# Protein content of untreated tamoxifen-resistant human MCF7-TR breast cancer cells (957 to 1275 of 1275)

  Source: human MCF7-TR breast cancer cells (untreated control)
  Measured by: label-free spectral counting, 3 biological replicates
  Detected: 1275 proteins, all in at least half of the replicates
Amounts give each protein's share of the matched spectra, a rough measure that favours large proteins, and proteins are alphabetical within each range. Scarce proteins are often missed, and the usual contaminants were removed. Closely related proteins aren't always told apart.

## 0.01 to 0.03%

| gene | protein |
| --- | --- |
| ABCC1 | Multidrug resistance-associated protein 1 |
| ABRAXAS2 | BRISC complex subunit Abraxas 2 |
| ACAA1 | 3-ketoacyl-CoA thiolase, peroxisomal |
| ACOT7 | Cytosolic acyl coenzyme A thioester hydrolase |
| ACOX3 | Peroxisomal acyl-coenzyme A oxidase 3 |
| ACTR1A | Alpha-centractin |
| ACTR1B | Beta-centractin |
| ADA | Adenosine deaminase |
| AIF1L | Allograft inflammatory factor 1-like |
| AIMP1 | Aminoacyl tRNA synthase complex-interacting multifunctional protein 1 |
| AIMP2 | Aminoacyl tRNA synthase complex-interacting multifunctional protein 2 |
| ALDH4A1 | Delta-1-pyrroline-5-carboxylate dehydrogenase, mitochondrial |
| ALDH6A1 | Methylmalonate-semialdehyde/malonate-semialdehyde dehydrogenase [acylating], mitochondrial |
| ALDH7A1 | Alpha-aminoadipic semialdehyde dehydrogenase |
| ANXA1 | Annexin A1 |
| AP1B1 | AP-1 complex subunit beta-1 |
| ARFGEF3 | Brefeldin A-inhibited guanine nucleotide-exchange protein 3 |
| ARFIP1 | Arfaptin-1 |
| ARL8B | ADP-ribosylation factor-like protein 8B |
| ASMTL | Probable bifunctional dTTP/UTP pyrophosphatase/methyltransferase protein |
| ASS1 | Argininosuccinate synthase |
| ATP1B1 | Sodium/potassium-transporting ATPase subunit beta-1 |
| ATP2A3 | Sarcoplasmic/endoplasmic reticulum calcium ATPase 3 |
| ATP5MK | ATP synthase F(0) complex subunit k, mitochondrial |
| ATP6AP1 | V-type proton ATPase subunit S1 |
| ATP6V1G1 | V-type proton ATPase subunit G 1 |
| ATRX | Transcriptional regulator ATRX |
| ATXN2 | Ataxin-2 |
| BABAM1 | BRISC and BRCA1-A complex member 1 |
| BPTF | Nucleosome-remodeling factor subunit BPTF |
| BRD4 | Bromodomain-containing protein 4 |
| BTF3L4 | Transcription factor BTF3 homolog 4 |
| C8orf82 | UPF0598 protein C8orf82 |
| CA12 | Carbonic anhydrase 12 |
| CACYBP | Calcyclin-binding protein |
| CAMLG | Guided entry of tail-anchored proteins factor CAMLG |
| CAPNS1 | Calpain small subunit 1 |
| CCDC50 | Coiled-coil domain-containing protein 50 |
| CCDC86 | Coiled-coil domain-containing protein 86 |
| CD47 | Leukocyte surface antigen CD47 |
| CD55 | Complement decay-accelerating factor |
| CDC40 | Pre-mRNA-processing factor 17 |
| CDH1 | Cadherin-1 |
| CFL2 | Cofilin-2 |
| CHCHD4 | Mitochondrial intermembrane space import and assembly protein 40 |
| CHD4 | Chromodomain-helicase-DNA-binding protein 4 |
| CHMP1A | Charged multivesicular body protein 1a |
| CHMP2B | Charged multivesicular body protein 2b |
| CHTOP | Chromatin target of PRMT1 protein |
| CIAPIN1 | Anamorsin |
| CISD2 | CDGSH iron-sulfur domain-containing protein 2 |
| CLCC1 | Chloride channel CLIC-like protein 1 |
| CLIC4 | Chloride intracellular channel protein 4 |
| CNN2 | Calponin-2 |
| CNPY3 | Protein canopy homolog 3 |
| COLGALT1 | Procollagen galactosyltransferase 1 |
| COPB2 | Coatomer subunit beta' |
| COX7C | Cytochrome c oxidase subunit 7C, mitochondrial |
| CPPED1 | Serine/threonine-protein phosphatase CPPED1 |
| CPSF7 | Cleavage and polyadenylation specificity factor subunit 7 |
| CRYBG1 | Beta/gamma crystallin domain-containing protein 1 |
| CSTF3 | Cleavage stimulation factor subunit 3 |
| CYB5A | Cytochrome b5 |
| CYBA | Cytochrome b-245 light chain |
| CYRIB | CYFIP-related Rac1 interactor B |
| DAZAP1 | DAZ-associated protein 1 |
| DCXR | L-xylulose reductase |
| DDX1 | ATP-dependent RNA helicase DDX1 |
| DDX50 | ATP-dependent RNA helicase DDX50 |
| DHODH | Dihydroorotate dehydrogenase (quinone), mitochondrial |
| DHRS2 | Dehydrogenase/reductase SDR family member 2, mitochondrial |
| DHRS4 | Dehydrogenase/reductase SDR family member 4 |
| DIABLO | Diablo IAP-binding mitochondrial protein |
| DKC1 | H/ACA ribonucleoprotein complex subunit DKC1 |
| DLG1 | Disks large homolog 1 |
| DLGAP4 | Disks large-associated protein 4 |
| DMAP1 | DNA methyltransferase 1-associated protein 1 |
| DNTTIP2 | Deoxynucleotidyltransferase terminal-interacting protein 2 |
| DUT | Deoxyuridine 5'-triphosphate nucleotidohydrolase, mitochondrial |
| DYNC1LI1 | Cytoplasmic dynein 1 light intermediate chain 1 |
| ECHS1 | Enoyl-CoA hydratase, mitochondrial |
| EIF1 | Eukaryotic translation initiation factor 1 |
| EIF3C | Eukaryotic translation initiation factor 3 subunit C |
| EIF3H | Eukaryotic translation initiation factor 3 subunit H |
| EIF4H | Eukaryotic translation initiation factor 4H |
| ELOC | Elongin-C |
| EMC1 | ER membrane protein complex subunit 1 |
| EPS8L1 | Epidermal growth factor receptor kinase substrate 8-like protein 1 |
| EPS8L2 | Epidermal growth factor receptor kinase substrate 8-like protein 2 |
| ERGIC3 | Endoplasmic reticulum-Golgi intermediate compartment protein 3 |
| ERLIN2 | Erlin-2 |
| ERO1A | ERO1-like protein alpha |
| ESRP1 | Epithelial splicing regulatory protein 1 |
| EXOSC10 | Exosome complex component 10 |
| FAHD1 | Oxaloacetate tautomerase FAHD1, mitochondrial |
| FKBP15 | FK506-binding protein 15 |
| FKBP5 | Peptidyl-prolyl cis-trans isomerase FKBP5 |
| FKBP8 | Peptidyl-prolyl cis-trans isomerase FKBP8 |
| FUNDC2 | FUN14 domain-containing protein 2 |
| GAA | Lysosomal alpha-glucosidase |
| GALNT7 | N-acetylgalactosaminyltransferase 7 |
| GDAP1 | Ganglioside-induced differentiation-associated protein 1 |
| GDPD3 | Lysophospholipase D GDPD3 |
| GFM1 | Elongation factor G, mitochondrial |
| GFRA1 | GDNF family receptor alpha-1 |
| GFUS | GDP-L-fucose synthase |
| GLB1 | Beta-galactosidase |
| GLRX3 | Glutaredoxin-3 |
| GLRX5 | Glutaredoxin-related protein 5, mitochondrial |
| GLYR1 | Cytokine-like nuclear factor N-PAC |
| GNB2 | Guanine nucleotide-binding protein G(I)/G(S)/G(T) subunit beta-2 |
| GPD2 | Glycerol-3-phosphate dehydrogenase, mitochondrial |
| GPKOW | G-patch domain and KOW motifs-containing protein |
| GRB2 | Growth factor receptor-bound protein 2 |
| GRHPR | Glyoxylate reductase/hydroxypyruvate reductase |
| HAGH | Hydroxyacylglutathione hydrolase, mitochondrial |
| HDDC2 | 5'-deoxynucleotidase HDDC2 |
| HEBP1 | Heme-binding protein 1 |
| HIGD1A | HIG1 domain family member 1A, mitochondrial |
| HM13 | Signal peptide peptidase |
| HMBS | Porphobilinogen deaminase |
| HNRNPDL | Heterogeneous nuclear ribonucleoprotein D-like |
| HSD17B4 | Peroxisomal multifunctional enzyme type 2 |
| HSDL2 | Hydroxysteroid dehydrogenase-like protein 2 |
| HSP90AA4P | Putative heat shock protein HSP 90-alpha A4 |
| HTATSF1 | 17S U2 SnRNP complex component HTATSF1 |
| IARS2 | Isoleucine--tRNA ligase, mitochondrial |
| IMPDH1 | Inosine-5'-monophosphate dehydrogenase 1 |
| INPPL1 | Phosphatidylinositol 3,4,5-trisphosphate 5-phosphatase 2 |
| ITGA2 | Integrin alpha-2 |
| ITGA3 | Integrin alpha-3 |
| ITPK1 | Inositol-tetrakisphosphate 1-kinase |
| JPH1 | Junctophilin-1 |
| KDM1A | Lysine-specific histone demethylase 1A |
| KGD4 | Alpha-ketoglutarate dehydrogenase component 4 |
| KLC2 | Kinesin light chain 2 |
| KPNA2 | Importin subunit alpha-1 |
| KPNB1 | Importin subunit beta-1 |
| L1CAM | Neural cell adhesion molecule L1 |
| LAMC1 | Laminin subunit gamma-1 |
| LARP1 | La-related protein 1 |
| LARP7 | La-related protein 7 |
| LEMD3 | Inner nuclear membrane protein Man1 |
| LIN7C | Protein lin-7 homolog C |
| LMAN2 | Vesicular integral-membrane protein VIP36 |
| LNPK | Endoplasmic reticulum junction formation protein lunapark |
| LPCAT1 | Lysophosphatidylcholine acyltransferase 1 |
| LRPAP1 | Alpha-2-macroglobulin receptor-associated protein |
| LSM6 | U6 snRNA-associated Sm-like protein LSm6 |
| LUC7L | Putative RNA-binding protein Luc7-like 1 |
| LUC7L2 | Putative RNA-binding protein Luc7-like 2 |
| MAGED1 | Melanoma-associated antigen D1 |
| MAN1A1 | Mannosyl-oligosaccharide 1,2-alpha-mannosidase IA |
| MAP2K2 | Dual specificity mitogen-activated protein kinase kinase 2 |
| MAPRE1 | Microtubule-associated protein RP/EB family member 1 |
| MAPT | Microtubule-associated protein tau |
| MARK2 | Serine/threonine-protein kinase MARK2 |
| ME1 | NADP-dependent malic enzyme |
| MISP | Mitotic interactor and substrate of PLK1 |
| MIX23 | Protein MIX23 |
| MOV10 | Helicase MOV-10 |
| MRPL4 | Large ribosomal subunit protein uL4m |
| MRPS23 | Small ribosomal subunit protein mS23 |
| MRPS7 | Small ribosomal subunit protein uS7m |
| MSH6 | DNA mismatch repair protein Msh6 |
| MTCH1 | Mitochondrial carrier homolog 1 |
| MTPN | Myotrophin |
| MVD | Diphosphomevalonate decarboxylase |
| MYEF2 | Myelin expression factor 2 |
| MYG1 | MYG1 exonuclease |
| MYL12B | Myosin regulatory light chain 12B |
| MYO1B | Unconventional myosin-Ib |
| NANS | N-acetylneuraminate-9-phosphate synthase |
| NCAPH | Condensin complex subunit 2 |
| NDUFA2 | NADH dehydrogenase [ubiquinone] 1 alpha subcomplex subunit 2 |
| NEDD8 | Ubiquitin-like protein NEDD8 |
| NELFA | Negative elongation factor A |
| NEMF | Ribosome quality control complex subunit NEMF |
| NIFK | MKI67 FHA domain-interacting nucleolar phosphoprotein |
| NOC3L | Nucleolar complex protein 3 homolog |
| NPEPL1 | Probable aminopeptidase NPEPL1 |
| NPLOC4 | Nuclear protein localization protein 4 homolog |
| NT5C2 | Cytosolic purine 5'-nucleotidase |
| NUDCD2 | NudC domain-containing protein 2 |
| NUFIP2 | FMR1-interacting protein NUFIP2 |
| NUP210 | Nuclear pore membrane glycoprotein 210 |
| OLA1 | Obg-like ATPase 1 |
| OS9 | Protein OS-9 |
| OTUB1 | Ubiquitin thioesterase OTUB1 |
| PABPC4 | Polyadenylate-binding protein 4 |
| PAPOLA | Poly(A) polymerase alpha |
| PAWR | PRKC apoptosis WT1 regulator protein |
| PAXX | Protein PAXX |
| PES1 | Pescadillo homolog |
| PFAS | Phosphoribosylformylglycinamidine synthase |
| PFDN2 | Prefoldin subunit 2 |
| PFN2 | Profilin-2 |
| PGM2 | Phosphopentomutase |
| PGP | Glycerol-3-phosphate phosphatase |
| PGRMC2 | Membrane-associated progesterone receptor component 2 |
| PITPNB | Phosphatidylinositol transfer protein beta isoform |
| PMM2 | Phosphomannomutase 2 |
| PNPT1 | Polyribonucleotide nucleotidyltransferase 1, mitochondrial |
| POLDIP3 | Polymerase delta-interacting protein 3 |
| POP1 | Ribonucleases P/MRP protein subunit POP1 |
| PPAT | Amidophosphoribosyltransferase |
| PPIF | Peptidyl-prolyl cis-trans isomerase F, mitochondrial |
| PPM1A | Protein phosphatase 1A |
| PPP1R7 | Protein phosphatase 1 regulatory subunit 7 |
| PPP4R2 | Serine/threonine-protein phosphatase 4 regulatory subunit 2 |
| PPP6R1 | Serine/threonine-protein phosphatase 6 regulatory subunit 1 |
| PPP6R3 | Serine/threonine-protein phosphatase 6 regulatory subunit 3 |
| PQBP1 | Polyglutamine-binding protein 1 |
| PRRC2A | Protein PRRC2A |
| PSMB5 | Proteasome subunit beta type-5 |
| PSMB7 | Proteasome subunit beta type-7 |
| PSMC5 | 26S proteasome regulatory subunit 8 |
| PSMD4 | 26S proteasome non-ATPase regulatory subunit 4 |
| QARS1 | Glutamine--tRNA ligase |
| QDPR | Dihydropteridine reductase |
| RAB11A | Ras-related protein Rab-11A |
| RAB2A | Ras-related protein Rab-2A |
| RAB5IF | GEL complex subunit OPTI |
| RAB8A | Ras-related protein Rab-8A |
| RACK1 | Small ribosomal subunit protein RACK1 |
| RAE1 | mRNA export factor RAE1 |
| RANBP2 | E3 SUMO-protein ligase RanBP2 |
| RELA | Transcription factor p65 |
| RHOG | Rho-related GTP-binding protein RhoG |
| RNPEP | Aminopeptidase B |
| RPA1 | Replication protein A 70 kDa DNA-binding subunit |
| RPL30 | Large ribosomal subunit protein eL30 |
| RPL31 | Large ribosomal subunit protein eL31 |
| RPL37A | Large ribosomal subunit protein eL43 |
| RPL39 | Large ribosomal subunit protein eL39 |
| RPL7L1 | Ribosomal protein uL30-like |
| RPS15A | Small ribosomal subunit protein uS8 |
| RPS27L | Ribosomal protein eS27-like |
| RPS9 | Small ribosomal subunit protein uS4 |
| RPSA | Small ribosomal subunit protein uS2 |
| RRM2B | Ribonucleoside-diphosphate reductase subunit M2 B |
| RRP1 | Ribosomal RNA processing protein 1 homolog A |
| RRP12 | RRP12-like protein |
| RRP15 | RRP15-like protein |
| S100A16 | Protein S100-A16 |
| SCARB1 | Scavenger receptor class B member 1 |
| SCFD1 | Sec1 family domain-containing protein 1 |
| SCIN | Scinderin |
| SCP2 | Sterol carrier protein 2 |
| SCYL1 | N-terminal kinase-like protein |
| SEC22B | Vesicle-trafficking protein SEC22b |
| SEC24C | Protein transport protein Sec24C |
| SEC31A | Protein transport protein Sec31A |
| SEC61B | Protein transport protein Sec61 subunit beta |
| SEPTIN7 | Septin-7 |
| SMC4 | Structural maintenance of chromosomes protein 4 |
| SNAP29 | Synaptosomal-associated protein 29 |
| SNRPA | U1 small nuclear ribonucleoprotein A |
| SNRPG | Small nuclear ribonucleoprotein G |
| SNX12 | Sorting nexin-12 |
| SNX3 | Sorting nexin-3 |
| SOD2 | Superoxide dismutase [Mn], mitochondrial |
| SPAG9 | C-Jun-amino-terminal kinase-interacting protein 4 |
| SPNS1 | Protein spinster homolog 1 |
| SPTBN1 | Spectrin beta chain, non-erythrocytic 1 |
| SQSTM1 | Sequestosome-1 |
| SRP19 | Signal recognition particle 19 kDa protein |
| SRP68 | Signal recognition particle subunit SRP68 |
| SRPRA | Signal recognition particle receptor subunit alpha |
| SRSF11 | Serine/arginine-rich splicing factor 11 |
| SRSF2 | Serine/arginine-rich splicing factor 2 |
| STAU2 | Double-stranded RNA-binding protein Staufen homolog 2 |
| SUCLG2 | Succinate--CoA ligase [GDP-forming] subunit beta, mitochondrial |
| SUPT16H | FACT complex subunit SPT16 |
| SYAP1 | Synapse-associated protein 1 |
| SYMPK | Symplekin |
| TACC1 | Transforming acidic coiled-coil-containing protein 1 |
| TACC2 | Transforming acidic coiled-coil-containing protein 2 |
| TATDN1 | Deoxyribonuclease TATDN1 |
| TBCA | Tubulin-specific chaperone A |
| TBL1XR1 | F-box-like/WD repeat-containing protein TBL1XR1 |
| TIAL1 | Nucleolysin TIAR |
| TIMM9 | Mitochondrial import inner membrane translocase subunit Tim9 |
| TJP2 | Tight junction protein 2 |
| TKFC | Triokinase/FMN cyclase |
| TMEM43 | Transmembrane protein 43 |
| TMX1 | Thioredoxin-related transmembrane protein 1 |
| TOM1L2 | TOM1-like protein 2 |
| TOMM40 | Mitochondrial import receptor subunit TOM40 homolog |
| TPD52L1 | Tumor protein D53 |
| TSFM | Elongation factor Ts, mitochondrial |
| TSN | Translin |
| TSTD1 | Thiosulfate:glutathione sulfurtransferase |
| UBE2I | SUMO-conjugating enzyme UBC9 |
| UBE2O | (E3-independent) E2 ubiquitin-conjugating enzyme |
| UBE2V1 | Ubiquitin-conjugating enzyme E2 variant 1 |
| UBE2V2 | Ubiquitin-conjugating enzyme E2 variant 2 |
| UBFD1 | Ubiquitin domain-containing protein UBFD1 |
| UBL4A | Ubiquitin-like protein 4A |
| UBQLN1 | Ubiquilin-1 |
| UBQLN4 | Ubiquilin-4 |
| UBR4 | E3 ubiquitin-protein ligase UBR4 |
| UBXN4 | UBX domain-containing protein 4 |
| UGP2 | UTP--glucose-1-phosphate uridylyltransferase |
| UQCRH | Cytochrome b-c1 complex subunit 6, mitochondrial |
| UQCRQ | Cytochrome b-c1 complex subunit 8 |
| UTP14A | U3 small nucleolar RNA-associated protein 14 homolog A |
| VRK1 | Serine/threonine-protein kinase VRK1 |
| VTI1B | Vesicle transport through interaction with t-SNAREs homolog 1B |
| WARS1 | Tryptophan--tRNA ligase, cytoplasmic |
| WASHC2D | WASH complex subunit 2D |
| WFS1 | Wolframin |
| YLPM1 | YLP motif-containing protein 1 |
| YTHDF3 | YTH domain-containing family protein 3 |
| ZC3H11A | Zinc finger CCCH domain-containing protein 11A |
| ZMPSTE24 | CAAX prenyl protease 1 homolog |
| ZMYND8 | MYND-type zinc finger-containing chromatin reader ZMYND8 |
| ZNF217 | Zinc finger protein 217 |
| ZNF512B | Zinc finger protein 512B |